Rps28 (Small ribosomal subunit protein eS28) in Cricetulus griseus

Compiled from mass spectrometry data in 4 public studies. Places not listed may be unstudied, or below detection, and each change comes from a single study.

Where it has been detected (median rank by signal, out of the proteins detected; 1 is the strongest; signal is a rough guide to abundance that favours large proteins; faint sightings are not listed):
  CHO-K1GS cells [#270 of 4700 (1 study)]
  CHO-K1 cells [#750 of 4400 (3 studies, 66 to 1100)]

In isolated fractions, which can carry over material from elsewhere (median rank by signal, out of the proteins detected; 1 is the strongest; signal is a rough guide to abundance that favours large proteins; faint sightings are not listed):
  CHO cells, culture medium [#110 of 1400 (1 study)]